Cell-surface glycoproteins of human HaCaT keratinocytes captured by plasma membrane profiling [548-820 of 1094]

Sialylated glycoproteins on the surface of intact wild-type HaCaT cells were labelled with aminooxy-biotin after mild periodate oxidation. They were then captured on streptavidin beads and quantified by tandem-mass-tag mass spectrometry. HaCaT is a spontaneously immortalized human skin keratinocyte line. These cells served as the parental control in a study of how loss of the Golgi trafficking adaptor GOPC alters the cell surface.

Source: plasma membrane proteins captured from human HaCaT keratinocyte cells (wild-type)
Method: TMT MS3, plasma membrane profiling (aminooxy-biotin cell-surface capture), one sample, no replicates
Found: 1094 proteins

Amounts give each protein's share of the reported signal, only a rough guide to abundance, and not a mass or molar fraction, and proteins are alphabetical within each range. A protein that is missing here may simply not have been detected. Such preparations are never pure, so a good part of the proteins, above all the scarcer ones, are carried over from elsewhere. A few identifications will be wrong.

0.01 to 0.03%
gene	accession	description	usual_location
AARS1	P49588	Alanine--tRNA ligase, cytoplasmic	cytoplasm and nucleus
ACAT1	P24752	Acetyl-CoA acetyltransferase, mitochondrial	mitochondrion
ADAM22	Q9P0K1	Disintegrin and metalloproteinase domain-containing protein 22	cell membrane and cell projection
ADGRA3	Q8IWK6	Adhesion G protein-coupled receptor A3	membrane
ADGRF1	Q5T601	Adhesion G-protein coupled receptor F1	cell membrane and secreted
ADGRL1	O94910	Adhesion G protein-coupled receptor L1	cell membrane and cell projection
ADGRL3	Q9HAR2	Adhesion G protein-coupled receptor L3	cell membrane and postsynaptic cell membrane
ANTXR2	P58335	Anthrax toxin receptor 2	cell membrane and endoplasmic reticulum
ANXA8L1	Q5VT79	Annexin A8-like protein 1	
APMAP	Q9HDC9	Adipocyte plasma membrane-associated protein	membrane
ARF3	P61204	ADP-ribosylation factor 3	Golgi and cytoplasm
ATP1B2	P14415	Sodium/potassium-transporting ATPase subunit beta-2	cell membrane
ATP2B4	P23634	Plasma membrane calcium-transporting ATPase 4	cell membrane and cell projection
ATP5F1A	P25705	ATP synthase F(1) complex subunit alpha, mitochondrial	mitochondrion and cell membrane
BZW2	Q9Y6E2	eIF5-mimic protein 1	cytoplasm
C1orf159	Q96HA4	Uncharacterized protein C1orf159	membrane
C3	P01024	Complement C3	secreted and cell surface
C4BPA	P04003	C4b-binding protein alpha chain	secreted
CANX	P27824	Calnexin	endoplasmic reticulum and mitochondrion
CCT6A	P40227	T-complex protein 1 subunit zeta	cytoplasm
CD9	P21926	CD9 antigen	cell membrane and membrane
CDON	Q4KMG0	Cell adhesion molecule-related/down-regulated by oncogenes	cell membrane
CFL1	P23528	Cofilin-1	nucleus and cytoplasm
CLSTN1	O94985	Calsyntenin-1	postsynaptic cell membrane and endoplasmic reticulum
COPB1	P53618	Coatomer subunit beta	cytoplasm and Golgi
COPG1	Q9Y678	Coatomer subunit gamma-1	cytoplasm and Golgi
CSF1	P09603	Macrophage colony-stimulating factor 1	cell membrane and secreted
EFNB3	Q15768	Ephrin-B3	membrane
EIF3A	Q14152	Eukaryotic translation initiation factor 3 subunit A	cytoplasm
EIF4A1	P60842	Eukaryotic initiation factor 4A-I	cytoplasm and perinuclear region
EIF4G1	Q04637	Eukaryotic translation initiation factor 4 gamma 1	cytoplasm and nucleus
EIF5A	P63241	Eukaryotic translation initiation factor 5A-1	cytoplasm and nucleus
EVI2B	P34910	Protein EVI2B	membrane
F2R	P25116	Proteinase-activated receptor 1	cell membrane
FAM171A1	Q5VUB5	Protein FAM171A1	cell membrane
FBLN1	P23142	Fibulin-1	secreted and extracellular space
FBXW10	Q5XX13	F-box/WD repeat-containing protein 10	
FRRS1	Q6ZNA5	Ferric-chelate reductase 1	membrane
FST	P19883	Follistatin	secreted and nucleus
GNA13	Q14344	Guanine nucleotide-binding protein subunit alpha-13	cell membrane and melanosome
GPNMB	Q14956	Transmembrane glycoprotein NMB	cell membrane and melanosome membrane
GPR39	O43194	G-protein coupled receptor 39	cell membrane
GPRC5A	Q8NFJ5	Retinoic acid-induced protein 3	cell membrane and cytoplasmic vesicle membrane
H4C1	P62805	Histone H4	nucleus and chromosome
HEG1	Q9ULI3	Protein HEG homolog 1	cell membrane and cell junction
IARS1	P41252	Isoleucine--tRNA ligase, cytoplasmic	cytoplasm and cytosol
IFNAR2	P48551	Interferon alpha/beta receptor 2	cell membrane and secreted
IGFBP3	P17936	Insulin-like growth factor-binding protein 3	secreted and nucleus
IL13RA1	P78552	Interleukin-13 receptor subunit alpha-1	membrane
IQGAP1	P46940	Ras GTPase-activating-like protein IQGAP1	cell membrane and nucleus
IRS4	O14654	Insulin receptor substrate 4	cell membrane
ITFG1	Q8TB96	T-cell immunomodulatory protein	secreted and membrane
JAK1	P23458	Tyrosine-protein kinase JAK1	endomembrane system
JAM3	Q9BX67	Junctional adhesion molecule C	cell membrane and cell junction
KPNA2	P52292	Importin subunit alpha-1	cytoplasm and nucleus
KRT6A	P02538	Keratin, type II cytoskeletal 6A	
KRT76	Q01546	Keratin, type II cytoskeletal 2 oral	
LARS1	Q9P2J5	Leucine--tRNA ligase, cytoplasmic	cytoplasm
LASP1	Q14847	LIM and SH3 domain protein 1	cytoplasm and cell cortex
LDHB	P07195	L-lactate dehydrogenase B chain	cytoplasm and mitochondrion
LGALS1	P09382	Galectin-1	secreted and extracellular space
LGR4	Q9BXB1	Leucine-rich repeat-containing G-protein coupled receptor 4	cell membrane
LIPH	Q8WWY8	Lipase member H	secreted and cell membrane
LRFN3	Q9BTN0	Leucine-rich repeat and fibronectin type-III domain-containing protein 3	cell membrane and cell projection
LRRC4B	Q9NT99	Leucine-rich repeat-containing protein 4B	membrane and presynaptic cell membrane
LRRC59	Q96AG4	Leucine-rich repeat-containing protein 59	microsome membrane and endoplasmic reticulum
LRRC8C	Q8TDW0	Volume-regulated anion channel subunit LRRC8C	cell membrane and endoplasmic reticulum
LRRTM4	Q86VH4	Leucine-rich repeat transmembrane neuronal protein 4	cell membrane and postsynaptic cell membrane
MAN1B1	Q9UKM7	Endoplasmic reticulum mannosyl-oligosaccharide 1,2-alpha-mannosidase	endoplasmic reticulum
MARS1	P56192	Methionine--tRNA ligase, cytoplasmic	cytoplasm and cytosol
MCCC2	Q9HCC0	Methylcrotonoyl-CoA carboxylase beta chain, mitochondrial	mitochondrion
MCM7	P33993	DNA replication licensing factor MCM7	nucleus and chromosome
MDH1	P40925	Malate dehydrogenase, cytoplasmic	cytoplasm and cytosol
MDK	P21741	Midkine	secreted
MFAP3	P55082	Microfibril-associated glycoprotein 3	cell membrane
MICB	Q29980	MHC class I polypeptide-related sequence B	cell membrane
MTHFD1	P11586	C-1-tetrahydrofolate synthase, cytoplasmic	cytoplasm
MUC4	Q99102	Mucin-4	cell membrane and secreted
NLGN1	Q8N2Q7	Neuroligin-1	cell membrane and postsynaptic density
NRXN3	Q9HDB5	Neurexin-3-beta	presynaptic cell membrane
P2RY1	P47900	P2Y purinoceptor 1	cell membrane
PA2G4	Q9UQ80	Proliferation-associated protein 2G4	cytoplasm and nucleus
PACC1	Q9H813	Proton-activated chloride channel	cell membrane
PALS2	Q9NZW5	Protein PALS2	membrane
PCNA	P12004	Proliferating cell nuclear antigen	nucleus
PDLIM1	O00151	PDZ and LIM domain protein 1	cytoplasm and cytoskeleton
PGAM1	P18669	Phosphoglycerate mutase 1	
PGD	P52209	6-phosphogluconate dehydrogenase, decarboxylating	cytoplasm
PGK1	P00558	Phosphoglycerate kinase 1	cytoplasm and cytosol
PLEC	Q15149	Plectin	cytoplasm and cytoskeleton
PLS3	P13797	Plastin-3	cytoplasm
PPA1	Q15181	Inorganic pyrophosphatase	cytoplasm
PPP2R1B	P30154	Serine/threonine-protein phosphatase 2A 65 kDa regulatory subunit A beta isoform	
PRDX6	P30041	Peroxiredoxin-6	cytoplasm and lysosome
PROM1	O43490	Prominin-1	apical cell membrane and cell projection
PRRT3	Q5FWE3	Proline-rich transmembrane protein 3	membrane
PRRT4	C9JH25	Proline-rich transmembrane protein 4	membrane
PTPRU	Q92729	Receptor-type tyrosine-protein phosphatase U	cell junction and cell membrane
PYGL	P06737	Glycogen phosphorylase, liver form	cytoplasm and cytosol
RAB1A	P62820	Ras-related protein Rab-1A	Golgi and endoplasmic reticulum
RAC1	P63000	Ras-related C3 botulinum toxin substrate 1	cell membrane and melanosome
RACK1	P63244	Small ribosomal subunit protein RACK1	cell membrane and cytoplasm
RCC2	Q9P258	Protein RCC2	nucleus and nucleolus
RNF223	E7ERA6	RING finger protein 223	membrane
RPL10	P27635	Large ribosomal subunit protein uL16	cytoplasm
RPL13	P26373	Large ribosomal subunit protein eL13	cytoplasm
RPL23	P62829	Large ribosomal subunit protein uL14	cytoplasm
RPL29	P47914	Large ribosomal subunit protein eL29	cytoplasm
RPL34	P49207	Large ribosomal subunit protein eL34	cytoplasm and cytosol
RPL7A	P62424	Large ribosomal subunit protein eL8	cytoplasm
RPLP0	P05388	Large ribosomal subunit protein uL10	nucleus and cytoplasm
RPS12	P25398	Small ribosomal subunit protein eS12	cytoplasm and nucleus
RPS23	P62266	Small ribosomal subunit protein uS12	cytoplasm and cytosol
RPS3A	P61247	Small ribosomal subunit protein eS1	cytoplasm and nucleus
RPS6	P62753	Small ribosomal subunit protein eS6	cytoplasm and nucleus
RPS8	P62241	Small ribosomal subunit protein eS8	cytoplasm and membrane
RRBP1	Q9P2E9	Ribosome-binding protein 1	endoplasmic reticulum
RTN4R	Q9BZR6	Reticulon-4 receptor	cell membrane and membrane raft
S100A14	Q9HCY8	Protein S100-A14	cytoplasm
S100A16	Q96FQ6	Protein S100-A16	nucleus and nucleolus
S100A6	P06703	Protein S100-A6	nucleus and cytoplasm
SEMA4C	Q9C0C4	Semaphorin-4C	postsynaptic density membrane and cytoplasmic vesicle
SERBP1	Q8NC51	SERPINE1 mRNA-binding protein 1	cytoplasm and nucleus
SERPINB2	P05120	Plasminogen activator inhibitor 2	cytoplasm and secreted
SERPINF1	P36955	Pigment epithelium-derived factor	secreted and melanosome
SERPINH1	P50454	Serpin H1	endoplasmic reticulum
SLC46A1	Q96NT5	Proton-coupled folate transporter	cell membrane and apical cell membrane
SLC7A11	Q9UPY5	Cystine/glutamate transporter	cell membrane and cell projection
SLC9A6	Q92581	Sodium/hydrogen exchanger 6	endosome membrane and recycling endosome membrane
SLCO2A1	Q92959	Solute carrier organic anion transporter family member 2A1	cell membrane and basal cell membrane
SMPDL3B	Q92485	Acid sphingomyelinase-like phosphodiesterase 3b	secreted and cell membrane
SORT1	Q99523	Sortilin	Golgi and endosome membrane
SV2A	Q7L0J3	Synaptic vesicle glycoprotein 2A	presynapse and cytoplasmic vesicle
SYP	P08247	Synaptophysin	cytoplasmic vesicle and secretory vesicle
SYPL1	Q16563	Synaptophysin-like protein 1	cytoplasmic vesicle membrane and melanosome
TAGLN2	P37802	Transgelin-2	
TENM4	Q6N022	Teneurin-4	cell membrane and cell projection
TGFBR2	P37173	TGF-beta receptor type-2	cell membrane and membrane raft
THSD1	Q9NS62	Thrombospondin type-1 domain-containing protein 1	endosome membrane and cell junction
TLN1	Q9Y490	Talin-1	cell projection and ruffle membrane
TMEM30B	Q3MIR4	Cell cycle control protein 50B	cell membrane
TMEM63B	Q5T3F8	Mechanosensitive cation channel TMEM63B	cell membrane and endoplasmic reticulum
TNC	P24821	Tenascin	secreted and extracellular space
TPI1	P60174	Triosephosphate isomerase	cytoplasm
TPM3	P06753	Tropomyosin alpha-3 chain	cytoplasm and cytoskeleton
TRAP1	Q12931	Heat shock protein 75 kDa, mitochondrial	mitochondrion
TSPAN31	Q12999	Tetraspanin-31	membrane
TSPAN4	O14817	Tetraspanin-4	cell membrane
TTMP	Q5BVD1	TPA-induced transmembrane protein	endoplasmic reticulum and cell membrane
TTYH3	Q9C0H2	Protein tweety homolog 3	cell membrane
TXNDC5	Q8NBS9	Thioredoxin domain-containing protein 5	endoplasmic reticulum
UCHL1	P09936	Ubiquitin carboxyl-terminal hydrolase isozyme L1	cytoplasm and endoplasmic reticulum
UNC45A	Q9H3U1	Protein unc-45 homolog A	cytoplasm and perinuclear region
VDAC3	Q9Y277	Non-selective voltage-gated ion channel VDAC3	mitochondrion and membrane
YWHAQ	P27348	14-3-3 protein theta	cytoplasm

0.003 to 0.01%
symbol	accession	protein	usual_location
ABCE1	P61221	ATP-binding cassette sub-family E member 1	cytoplasm and mitochondrion
AGK	Q53H12	Acylglycerol kinase, mitochondrial	mitochondrion
AHCY	P23526	Adenosylhomocysteinase	cytoplasm and melanosome
ALDH3A2	P51648	Aldehyde dehydrogenase family 3 member A2	microsome membrane and endoplasmic reticulum
ANXA5	P08758	Annexin A5	
APCDD1	Q8J025	Protein APCDD1	cell membrane
AQP3	Q92482	Aquaporin-3	cell membrane and basolateral cell membrane
ARG1	P05089	Arginase-1	cytoplasm and cytoplasmic granule
ARGLU1	Q9NWB6	Arginine and glutamate-rich protein 1	nucleus and chromosome
ARL6IP4	Q66PJ3	ADP-ribosylation factor-like protein 6-interacting protein 4	nucleus and nucleolus
ATP11A	P98196	Phospholipid-transporting ATPase IH	cell membrane and early endosome
BACE2	Q9Y5Z0	Beta-secretase 2	cell membrane and Golgi
BTN3A2	P78410	Butyrophilin subfamily 3 member A2	cell membrane
BZW1	Q7L1Q6	eIF5-mimic protein 2	
CACNA2D1	P54289	Voltage-dependent calcium channel subunit alpha-2/delta-1	membrane and cell membrane
CALR	P27797	Calreticulin	endoplasmic reticulum and cytoplasm
CASK	O14936	Peripheral plasma membrane protein CASK	nucleus and cytoplasm
CAV1	Q03135	Caveolin-1	Golgi and cell membrane
CDH5	P33151	Cadherin-5	cell junction and adherens junction
CDSN	Q15517	Corneodesmosin	secreted
CLU	P10909	Clusterin	secreted and cytoplasm
CSPG5	O95196	Chondroitin sulfate proteoglycan 5	cell membrane and synaptic cell membrane
CSTA	P01040	Cystatin-A	cytoplasm
CTSD	P07339	Cathepsin D	lysosome and melanosome
CTXN1	P60606	Cortexin-1	membrane
DSC1	Q08554	Desmocollin-1	cell membrane and cell junction
ECPAS	Q5VYK3	Proteasome adapter and scaffold protein ECM29	endoplasmic reticulum and endosome
EIF4B	P23588	Eukaryotic translation initiation factor 4B	
ERO1A	Q96HE7	ERO1-like protein alpha	endoplasmic reticulum and Golgi
FAM171B	Q6P995	Protein FAM171B	cytoplasmic granule and membrane
GARS1	P41250	Glycine--tRNA ligase	cytoplasm and cell projection
GART	P22102	Trifunctional purine biosynthetic protein adenosine-3	
GFRA1	P56159	GDNF family receptor alpha-1	cell membrane and Golgi
GLUD1	P00367	Glutamate dehydrogenase 1, mitochondrial	mitochondrion and endoplasmic reticulum
GOLM1	Q8NBJ4	Golgi membrane protein 1	Golgi
GPI	P06744	Glucose-6-phosphate isomerase	cytoplasm and secreted
GPR161	Q8N6U8	G-protein coupled receptor 161	cell projection and cilium membrane
HRNR	Q86YZ3	Hornerin	cytoplasmic granule
KCT2	Q8NC54	Keratinocyte-associated transmembrane protein 2	membrane
KRT15	P19012	Keratin, type I cytoskeletal 15	
KRT75	O95678	Keratin, type II cytoskeletal 75	
LAMA4	Q16363	Laminin subunit alpha-4	secreted and extracellular space
LAMB1	P07942	Laminin subunit beta-1	secreted and extracellular space
LBR	Q14739	Delta(14)-sterol reductase LBR	nucleus and endoplasmic reticulum
LINGO1	Q96FE5	Leucine-rich repeat and immunoglobulin-like domain-containing nogo receptor-interacting protein 1	cell membrane
LPAR1	Q92633	Lysophosphatidic acid receptor 1	cell surface and cell membrane
LRP5	O75197	Low-density lipoprotein receptor-related protein 5	membrane and endoplasmic reticulum
MCM3	P25205	DNA replication licensing factor MCM3	nucleus and chromosome
MCM6	Q14566	DNA replication licensing factor MCM6	nucleus and chromosome
MICA	Q29983	MHC class I polypeptide-related sequence A	cell membrane and cytoplasm
MT-CO2	P00403	Cytochrome c oxidase subunit 2	mitochondrion
NAALAD2	Q9Y3Q0	N-acetylated-alpha-linked acidic dipeptidase 2	cell membrane
NDRG3	Q9UGV2	Protein NDRG3	
NECTIN3	Q9NQS3	Nectin-3	cell membrane and postsynaptic cell membrane
NFASC	O94856	Neurofascin	cell membrane and cell junction
NIBAN2	Q96TA1	Protein Niban 2	cytoplasm and cytosol
NID1	P14543	Nidogen-1	secreted and extracellular space
NLGN2	Q8NFZ4	Neuroligin-2	cell membrane and postsynaptic cell membrane
NME2	P22392	Nucleoside diphosphate kinase B	cytoplasm and cell projection
NOMO2	Q5JPE7	BOS complex subunit NOMO2	endoplasmic reticulum
NPDC1	Q9NQX5	Neural proliferation differentiation and control protein 1	membrane
PCBP1	Q15365	Poly(rC)-binding protein 1	nucleus and cytoplasm
PKP3	Q9Y446	Plakophilin-3	nucleus and cell junction
PLCB3	Q01970	1-phosphatidylinositol 4,5-bisphosphate phosphodiesterase beta-3	cytoplasm and membrane
PLPP2	O43688	Phospholipid phosphatase 2	membrane and cell membrane
PODXL2	Q9NZ53	Podocalyxin-like protein 2	membrane
PRDX2	P32119	Peroxiredoxin-2	cytoplasm
PTPRD	P23468	Receptor-type tyrosine-protein phosphatase delta	membrane
PTPRM	P28827	Receptor-type tyrosine-protein phosphatase mu	cell membrane
PTTG1IP	P53801	Pituitary tumor-transforming gene 1 protein-interacting protein	membrane and cytoplasm
QSOX1	O00391	Sulfhydryl oxidase 1	Golgi and secreted
RAB5C	P51148	Ras-related protein Rab-5C	cell membrane and early endosome membrane
RAN	P62826	GTP-binding nuclear protein Ran	nucleus and cytoplasm
RARS1	P54136	Arginine--tRNA ligase, cytoplasmic	cytoplasm and cytosol
RO60	P10155	RNA-binding protein RO60	cytoplasm
RPL11	P62913	Large ribosomal subunit protein uL5	nucleus and nucleolus
RPL18	Q07020	Large ribosomal subunit protein eL18	cytoplasm and cytosol
RPL24	P83731	Large ribosomal subunit protein eL24	cytoplasm
RPL5	P46777	Large ribosomal subunit protein uL18	cytoplasm and nucleus
RPL6	Q02878	Large ribosomal subunit protein eL6	cytoplasm and cytosol
RPL8	P62917	Large ribosomal subunit protein uL2	cytoplasm
RPN2	P04844	Dolichyl-diphosphooligosaccharide--protein glycosyltransferase subunit 2	endoplasmic reticulum
RPS27	P42677	Small ribosomal subunit protein eS27	cytoplasm and nucleus
RPS7	P62081	Small ribosomal subunit protein eS7	cytoplasm and cytoskeleton
S100A10	P60903	Protein S100-A10	
SCAMP3	O14828	Secretory carrier-associated membrane protein 3	membrane
SCRIB	Q14160	Protein scribble homolog	cell membrane and cell junction
SLC22A4	Q9H015	Solute carrier family 22 member 4	apical cell membrane and basal cell membrane
SLC29A2	Q14542	Equilibrative nucleoside transporter 2	apical cell membrane and basolateral cell membrane
SLC2A12	Q8TD20	Solute carrier family 2, facilitated glucose transporter member 12	cell membrane and endomembrane system
SORCS2	Q96PQ0	VPS10 domain-containing receptor SorCS2	cell membrane and cell projection
SP100	P23497	Nuclear autoantigen Sp-100	nucleus and pml body
SPPL2A	Q8TCT8	Signal peptide peptidase-like 2A	late endosome membrane and lysosome
SREK1	Q8WXA9	Splicing regulatory glutamine/lysine-rich protein 1	nucleus
SSRP1	Q08945	FACT complex subunit SSRP1	nucleus and nucleolus
STXBP3	O00186	Syntaxin-binding protein 3	cytoplasm and cytosol
SURF4	O15260	Surfeit locus protein 4	endoplasmic reticulum and Golgi
TCOF1	Q13428	Treacle protein	nucleus and nucleolus
TECR	Q9NZ01	Very-long-chain enoyl-CoA reductase	endoplasmic reticulum
TES	Q9UGI8	Testin	cytoplasm and cell junction
TGFBI	Q15582	Transforming growth factor-beta-induced protein ig-h3	secreted and extracellular space
TGFBR1	P36897	TGF-beta receptor type-1	cell membrane and cell junction
THSD4	Q6ZMP0	Thrombospondin type-1 domain-containing protein 4	secreted and extracellular space
TMC6	Q7Z403	Transmembrane channel-like protein 6	endoplasmic reticulum and Golgi
TNFRSF10D	Q9UBN6	Tumor necrosis factor receptor superfamily member 10D	membrane
TNFRSF1A	P19438	Tumor necrosis factor receptor superfamily member 1A	cell membrane and Golgi
TRIM28	Q13263	Transcription intermediary factor 1-beta	nucleus
TSPAN1	O60635	Tetraspanin-1	cell membrane and lysosome
TSPAN9	O75954	Tetraspanin-9	membrane
TUBA1C	Q9BQE3	Tubulin alpha-1C chain	cytoplasm and cytoskeleton
ULBP2	Q9BZM5	UL16-binding protein 2	cell membrane and endoplasmic reticulum
UNC5C	O95185	Netrin receptor UNC5C	cell membrane and cell surface
UQCRC2	P22695	Cytochrome b-c1 complex subunit 2, mitochondrial	mitochondrion
VIPR1	P32241	Vasoactive intestinal polypeptide receptor 1	cell membrane
VTCN1	Q7Z7D3	V-set domain-containing T-cell activation inhibitor 1	cell membrane
WARS1	P23381	Tryptophan--tRNA ligase, cytoplasmic	cytoplasm
XPO6	Q96QU8	Exportin-6	nucleus and cytoplasm
YWHAG	P61981	14-3-3 protein gamma	cytoplasm and cytosol